# Signal transducer and activator of transcription (stat5a), Danio rerio

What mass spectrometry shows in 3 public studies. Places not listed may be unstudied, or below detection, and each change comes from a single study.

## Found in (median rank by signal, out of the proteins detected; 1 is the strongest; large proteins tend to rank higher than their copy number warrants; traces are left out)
  liver [rank 1100 of 5200 (1 study)]
  atrium [rank 2000 of 5300 (1 study)]
  ventricle [rank 2000 of 5000 (1 study)]
  larval trunk [rank 2200 of 5700 (1 study)]